# PA3256 (Probable oxidoreductase), Pseudomonas aeruginosa [Q9HYY4]

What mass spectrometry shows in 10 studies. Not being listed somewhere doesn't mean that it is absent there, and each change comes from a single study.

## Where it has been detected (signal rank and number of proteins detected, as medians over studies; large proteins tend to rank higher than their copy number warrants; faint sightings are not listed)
  cultured cells — rank 900 of 3300 (7 studies, 550 to 1900)
  cultured cells (Pseudomonas aeruginosa with Pseudomonas phage phiKZ) — rank 1200 of 3000 (2 studies, 1100 to 1300)
  cultured cells (Pseudomonas aeruginosa with Pseudomonas phage WCHPA-P1) — rank 1700 of 3400 (1 study)

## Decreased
  Pseudomonas aeruginosa cultured in LB medium to early stationary phase; oxaborole-resistant mutant 10 vs wild type: 1.7× (n=4)

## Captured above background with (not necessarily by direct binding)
  probe-labelled, biotin-enriched proteins from Pseudomonas aeruginosa PAO1 cells; heme probe IW02 vs DMSO: 2.8× (n=4)
  probe-labelled, biotin-enriched proteins from Pseudomonas aeruginosa PAO1 cells; heme probe IW28 vs DMSO: 2.3× (n=4)